Title: Chlamydomonas reinhardtii Intraflagellar transport protein 52___(1 of 1) PTHR12969 - NGD5/OSM-6/IFT52 (IFT52)

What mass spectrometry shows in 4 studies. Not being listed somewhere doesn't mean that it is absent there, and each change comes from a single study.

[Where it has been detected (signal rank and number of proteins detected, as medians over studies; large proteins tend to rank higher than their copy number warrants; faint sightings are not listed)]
- cultured cells; rank 1900 of 3000 (3 studies, 770 to 2100)

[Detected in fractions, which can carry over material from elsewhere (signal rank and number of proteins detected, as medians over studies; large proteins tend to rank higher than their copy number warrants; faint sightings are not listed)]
- cilia; rank 210 of 940 (1 study)

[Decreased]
- high light for 24 h vs normal light — Chlamydomonas reinhardtii cells grown photoautotrophically in TP medium (strains CC-124, CC-125 and CC-4375 IFT46::YFP) — 2.1× (n=12)